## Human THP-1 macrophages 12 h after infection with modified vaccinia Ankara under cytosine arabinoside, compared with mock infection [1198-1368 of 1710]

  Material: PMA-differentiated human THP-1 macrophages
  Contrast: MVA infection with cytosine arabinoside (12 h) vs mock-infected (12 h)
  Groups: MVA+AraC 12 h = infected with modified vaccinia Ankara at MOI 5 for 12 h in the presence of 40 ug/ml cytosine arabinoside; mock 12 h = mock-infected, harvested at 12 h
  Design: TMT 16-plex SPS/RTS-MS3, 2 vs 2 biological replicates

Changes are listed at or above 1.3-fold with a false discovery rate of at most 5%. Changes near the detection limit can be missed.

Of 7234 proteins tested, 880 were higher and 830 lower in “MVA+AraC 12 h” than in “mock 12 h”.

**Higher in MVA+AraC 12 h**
  Serine/threonine-protein kinase RIO2 (RIOK2)	1.4-fold, q=0.007
  Electron transfer flavoprotein subunit alpha, mitochondrial (ETFA)	1.4-fold, q=0.008
  PC4 and SFRS1-interacting protein (PSIP1)	1.4-fold, q=0.01
  Small ribosomal subunit protein mS31 (MRPS31)	1.4-fold, q=0.005
  NADH dehydrogenase [ubiquinone] iron-sulfur protein 8, mitochondrial (NDUFS8)	1.4-fold, q=0.02
  Pyruvate dehydrogenase E1 component subunit alpha, somatic form, mitochondrial (PDHA1)	1.4-fold, q=0.01
  Mitochondrial import receptor subunit TOM40 homolog (TOMM40)	1.4-fold, q=0.008
  TIR domain-containing adapter molecule 2 (TICAM2)	1.4-fold, q=0.01
  Palmitoyl-protein thioesterase ABHD10, mitochondrial (ABHD10)	1.4-fold, q=0.009
  Leukocyte surface antigen CD47 (CD47)	1.4-fold, q=0.006
  Catalase (CAT)	1.4-fold, q=0.03
  Malonyl-CoA decarboxylase, mitochondrial (MLYCD)	1.4-fold, q=0.007
  E3 ubiquitin-protein ligase UBR1 (UBR1)	1.4-fold, q=0.01
  DNA polymerase subunit gamma-2 (POLG2)	1.4-fold, q=0.02
  rRNA methyltransferase 3, mitochondrial (MRM3)	1.4-fold, q=0.02
  Leukocyte surface antigen CD53 (CD53)	1.4-fold, q=0.04
  Malonate--CoA ligase ACSF3, mitochondrial (ACSF3)	1.4-fold, q=0.01
  Nuclear pore complex protein Nup93 (NUP93)	1.4-fold, q=0.004
  CST complex subunit CTC1 (CTC1)	1.4-fold, q=0.04
  Trifunctional enzyme subunit alpha, mitochondrial (HADHA)	1.4-fold, q=0.004
  Trifunctional enzyme subunit beta, mitochondrial (HADHB)	1.4-fold, q=0.004
  Small ribosomal subunit protein uS17m (MRPS17)	1.4-fold, q=0.02
  3-hydroxyisobutyrate dehydrogenase, mitochondrial (HIBADH)	1.4-fold, q=0.007
  Succinate--CoA ligase [ADP-forming] subunit beta, mitochondrial (SUCLA2)	1.4-fold, q=0.01
  ER degradation-enhancing alpha-mannosidase-like protein 2 (EDEM2)	1.4-fold, q=0.006
  Deoxynucleoside triphosphate triphosphohydrolase SAMHD1 (SAMHD1)	1.4-fold, q=0.01
  ER membrane protein complex subunit 8 (EMC8)	1.4-fold, q=0.02
  Isobutyryl-CoA dehydrogenase, mitochondrial (ACAD8)	1.4-fold, q=0.02
  UDP-glucose:glycoprotein glucosyltransferase 1 (UGGT1)	1.4-fold, q=0.004
  Enoyl-[acyl-carrier-protein] reductase, mitochondrial (MECR)	1.4-fold, q=0.006
  Selenoprotein F (SELENOF)	1.4-fold, q=0.007
  Protein disulfide-isomerase A6 (PDIA6)	1.4-fold, q=0.004
  Nucleoporin Nup43 (NUP43)	1.4-fold, q=0.007
  Adenosine 3'-phospho 5'-phosphosulfate transporter 1 (SLC35B2)	1.4-fold, q=0.04
  Rho guanine nucleotide exchange factor 10 (ARHGEF10)	1.4-fold, q=0.02
  Aspartate--tRNA ligase, mitochondrial (DARS2)	1.4-fold, q=0.005
  Ras-related protein Rab-32 (RAB32)	1.4-fold, q=0.01
  GPI-anchor transamidase component PIGS (PIGS)	1.4-fold, q=0.009
  Zinc finger X-chromosomal protein (ZFX)	1.4-fold, q=0.01
  MICOS complex subunit MIC60 (IMMT)	1.4-fold, q=0.004
  Thioredoxin-dependent peroxide reductase, mitochondrial (PRDX3)	1.4-fold, q=0.004
  U3 small nucleolar RNA-associated protein 4 homolog (UTP4)	1.4-fold, q=0.004
  NLR family member X1 (NLRX1)	1.4-fold, q=0.006
  Condensin complex subunit 1 (NCAPD2)	1.4-fold, q=0.04
  Anaphase-promoting complex subunit 1 (ANAPC1)	1.4-fold, q=0.006
  Medium-chain specific acyl-CoA dehydrogenase, mitochondrial (ACADM)	1.4-fold, q=0.007
  Midasin (MDN1)	1.4-fold, q=0.01
  Stomatin-like protein 2, mitochondrial (STOML2)	1.4-fold, q=0.02
  3-oxoacyl-[acyl-carrier-protein] synthase, mitochondrial (OXSM)	1.4-fold, q=0.008
  Lysosome membrane protein 2 (SCARB2)	1.4-fold, q=0.004
  Endoplasmic reticulum resident protein 44 (ERP44)	1.4-fold, q=0.004
  Haloacid dehalogenase-like hydrolase domain-containing 5 (HDHD5)	1.4-fold, q=0.006
  Pyruvate dehydrogenase protein X component, mitochondrial (PDHX)	1.4-fold, q=0.006
  Mitochondrial intermembrane space import and assembly protein 40 (CHCHD4)	1.4-fold, q=0.009
  Glutamine amidotransferase-like class 1 domain-containing protein 3, mitochondrial (GATD3)	1.4-fold, q=0.004
  GDP-fucose protein O-fucosyltransferase 1 (POFUT1)	1.4-fold, q=0.004
  Large ribosomal subunit protein mL49 (MRPL49)	1.4-fold, q=0.01
  Kinesin-like protein KIF14 (KIF14)	1.4-fold, q=0.02
  Casein kinase I isoform gamma-3 (CSNK1G3)	1.4-fold, q=0.02
  Receptor-type tyrosine-protein phosphatase C (PTPRC)	1.4-fold, q=0.01
  Sterol carrier protein 2 (SCP2)	1.4-fold, q=0.005
  Fumarate hydratase, mitochondrial (FH)	1.4-fold, q=0.01
  GAS2-like protein 3 (GAS2L3)	1.4-fold, q=0.03
  Large ribosomal subunit protein uL4m (MRPL4)	1.4-fold, q=0.03
  Calmegin (CLGN)	1.4-fold, q=0.01
  ADP/ATP translocase 1 (SLC25A4)	1.4-fold, q=0.01
  Electron transfer flavoprotein regulatory factor 1 (ETFRF1)	1.4-fold, q=0.04
  Ubiquinol-cytochrome-c reductase complex assembly factor 3 (UQCC3)	1.4-fold, q=0.02
  Large ribosomal subunit protein bL27m (MRPL27)	1.4-fold, q=0.02
  Isochorismatase domain-containing protein 1 (ISOC1)	1.4-fold, q=0.008
  Hydroxyacyl-coenzyme A dehydrogenase, mitochondrial (HADH)	1.4-fold, q=0.008
  Annexin A2 (ANXA2)	1.4-fold, q=0.004
  U3 small nucleolar RNA-associated protein 15 homolog (UTP15)	1.4-fold, q=0.006
  Broad substrate specificity ATP-binding cassette transporter ABCG2 (ABCG2)	1.4-fold, q=0.03
  AFG1-like ATPase (AFG1L)	1.4-fold, q=0.03
  Dual specificity testis-specific protein kinase 2 (TESK2)	1.4-fold, q=0.03
  ATP synthase peripheral stalk subunit d, mitochondrial (ATP5PD)	1.4-fold, q=0.004
  Integrin alpha-6 (ITGA6)	1.4-fold, q=0.02
  NADH dehydrogenase [ubiquinone] flavoprotein 3, mitochondrial (NDUFV3)	1.4-fold, q=0.02
  HAUS augmin-like complex subunit 5 (HAUS5)	1.4-fold, q=0.02
  ATPase family AAA domain-containing protein 3A (ATAD3A)	1.4-fold, q=0.01
  KICSTOR complex protein kaptin (KPTN)	1.4-fold, q=0.03
  Guanine nucleotide-binding protein G(i) subunit alpha-2 (GNAI2)	1.4-fold, q=0.004
  Volume-regulated anion channel subunit LRRC8C (LRRC8C)	1.4-fold, q=0.04
  Structural maintenance of chromosomes protein 2 (SMC2)	1.4-fold, q=0.02
  NADH dehydrogenase [ubiquinone] iron-sulfur protein 3, mitochondrial (NDUFS3)	1.4-fold, q=0.03

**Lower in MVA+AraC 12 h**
  E3 ubiquitin-protein ligase RNF25 (RNF25)	1.4-fold, q=0.02
  NEDD8-conjugating enzyme UBE2F (UBE2F)	1.4-fold, q=0.02
  Vimentin (VIM)	1.4-fold, q=0.006
  Nuclear transcription factor Y subunit gamma (NFYC)	1.4-fold, q=0.007
  Protein LYRIC (MTDH)	1.4-fold, q=0.005
  DNA-directed RNA polymerases I, II, and III subunit RPABC5 (POLR2L)	1.4-fold, q=0.01
  E3 ubiquitin-protein ligase makorin-2 (MKRN2)	1.4-fold, q=0.008
  FLYWCH family member 2 (FLYWCH2)	1.4-fold, q=0.01
  ATPase family AAA domain-containing protein 2 (ATAD2)	1.4-fold, q=0.01
  Rho-related GTP-binding protein RhoB (RHOB)	1.4-fold, q=0.007
  Endoglin (ENG)	1.4-fold, q=0.009
  Bystin (BYSL)	1.4-fold, q=0.02
  PSME3-interacting protein (PSME3IP1)	1.4-fold, q=0.01
  Zyxin (ZYX)	1.4-fold, q=0.004
  FMR1-interacting protein NUFIP2 (NUFIP2)	1.4-fold, q=0.004
  Proline-rich protein 14 (PRR14)	1.4-fold, q=0.02
  Transcription factor EB (TFEB)	1.4-fold, q=0.03
  Phospholipase D2 (PLD2)	1.4-fold, q=0.03
  BH3-interacting domain death agonist (BID)	1.4-fold, q=0.008
  Ubiquitin carboxyl-terminal hydrolase MINDY-1 (MINDY1)	1.4-fold, q=0.03
  Rho-related GTP-binding protein RhoC (RHOC)	1.4-fold, q=0.02
  Protein-associating with the carboxyl-terminal domain of ezrin (SCYL3)	1.4-fold, q=0.01
  BTB/POZ domain-containing protein 9 (BTBD9)	1.4-fold, q=0.04
  Phosphatidylserine decarboxylase proenzyme, mitochondrial (PISD)	1.4-fold, q=0.01
  E3 ubiquitin-protein ligase TRAF7 (TRAF7)	1.4-fold, q=0.03
  SMC5-SMC6 complex localization factor protein 2 (SLF2)	1.4-fold, q=0.03
  Programmed cell death protein 2 (PDCD2)	1.4-fold, q=0.02
  Breast cancer anti-estrogen resistance protein 1 (BCAR1)	1.4-fold, q=0.02
  Guanylate-binding protein 2 (GBP2)	1.4-fold, q=0.01
  Disintegrin and metalloproteinase domain-containing protein 17 (ADAM17)	1.4-fold, q=0.006
  Caprin-1 (CAPRIN1)	1.4-fold, q=0.01
  Ribosome biogenesis protein BMS1 homolog (BMS1)	1.4-fold, q=0.005
  Transforming growth factor beta-1 proprotein (TGFB1)	1.4-fold, q=0.004
  Ferritin heavy chain (FTH1)	1.4-fold, q=0.02
  MAP7 domain-containing protein 3 (MAP7D3)	1.4-fold, q=0.007
  snRNA-activating protein complex subunit 1 (SNAPC1)	1.4-fold, q=0.02
  E3 ubiquitin-protein ligase RNF114 (RNF114)	1.4-fold, q=0.04
  Protein phosphatase 1A (PPM1A)	1.4-fold, q=0.005
  RING finger and SPRY domain-containing protein 1 (RSPRY1)	1.4-fold, q=0.05
  BTB/POZ domain-containing protein KCTD9 (KCTD9)	1.4-fold, q=0.01
  Polyhomeotic-like protein 2 (PHC2)	1.4-fold, q=0.02
  Telomerase RNA component interacting RNase (TRIR)	1.4-fold, q=0.01
  Matrix metalloproteinase-14 (MMP14)	1.4-fold, q=0.004
  Centriole and centriolar satellite protein OFD1 (OFD1)	1.4-fold, q=0.01
  Putative RNA polymerase II subunit B1 CTD phosphatase RPAP2 (RPAP2)	1.4-fold, q=0.01
  UPF0461 protein C5orf24 (C5orf24)	1.4-fold, q=0.02
  Mitogen-activated protein kinase 13 (MAPK13)	1.4-fold, q=0.02
  MOB kinase activator 3A (MOB3A)	1.4-fold, q=0.005
  LIM domain and actin-binding protein 1 (LIMA1)	1.4-fold, q=0.008
  Very low-density lipoprotein receptor (VLDLR)	1.4-fold, q=0.008
  Bifunctional 3'-phosphoadenosine 5'-phosphosulfate synthase 1 (PAPSS1)	1.4-fold, q=0.03
  Eukaryotic translation initiation factor 4E-binding protein 1 (EIF4EBP1)	1.4-fold, q=0.04
  Probable RNA-binding protein EIF1AD (EIF1AD)	1.4-fold, q=0.008
  Ras and Rab interactor 1 (RIN1)	1.4-fold, q=0.03
  Kelch-like protein 7 (KLHL7)	1.4-fold, q=0.03
  Ubiquitin-conjugating enzyme E2 G1 (UBE2G1)	1.4-fold, q=0.02
  Transcription factor E2F4 (E2F4)	1.4-fold, q=0.01
  NPC intracellular cholesterol transporter 2 (NPC2)	1.4-fold, q=0.05
  BMP-2-inducible protein kinase (BMP2K)	1.4-fold, q=0.01
  Deoxyhypusine hydroxylase (DOHH)	1.4-fold, q=0.01
  CYFIP-related Rac1 interactor B (CYRIB)	1.4-fold, q=0.02
  28S rRNA (cytosine-C(5))-methyltransferase (NSUN5)	1.4-fold, q=0.008
  Target of Myb1 membrane trafficking protein (TOM1)	1.4-fold, q=0.006
  von Hippel-Lindau disease tumor suppressor (VHL)	1.4-fold, q=0.01
  Transcription elongation factor A protein-like 1 (TCEAL1)	1.4-fold, q=0.03
  Progesterone-induced-blocking factor 1 (PIBF1)	1.4-fold, q=0.008
  Protein sprouty homolog 2 (SPRY2)	1.4-fold, q=0.03
  WD repeat and FYVE domain-containing protein 2 (WDFY2)	1.4-fold, q=0.02
  Kelch-like ECH-associated protein 1 (KEAP1)	1.4-fold, q=0.02
  Ubinuclein-2 (UBN2)	1.4-fold, q=0.03
  FHF complex subunit HOOK-interacting protein 2B (FHIP2B)	1.4-fold, q=0.02
  Protein Aster-A (GRAMD1A)	1.4-fold, q=0.02
  Threonylcarbamoyl-AMP synthase (YRDC)	1.4-fold, q=0.006
  RNA 3'-terminal phosphate cyclase-like protein (RCL1)	1.4-fold, q=0.005
  RNA-binding protein 34 (RBM34)	1.4-fold, q=0.009
  Ankyrin repeat domain-containing protein 11 (ANKRD11)	1.4-fold, q=0.02
  Polyglutamine-binding protein 1 (PQBP1)	1.4-fold, q=0.02
  E3 ubiquitin-protein ligase RNF169 (RNF169)	1.4-fold, q=0.02
  Protein Aster-C (GRAMD1C)	1.4-fold, q=0.02
  Runt-related transcription factor 3 (RUNX3)	1.4-fold, q=0.03
  ADP-sugar pyrophosphatase (NUDT5)	1.4-fold, q=0.01
  Cyclic GMP-AMP synthase (CGAS)	1.4-fold, q=0.008
  NOP protein chaperone 1 (NOPCHAP1)	1.3-fold, q=0.05
  MIF4G domain-containing protein (MIF4GD)	1.3-fold, q=0.02
  Mannosyl-oligosaccharide 1,2-alpha-mannosidase IA (MAN1A1)	1.3-fold, q=0.004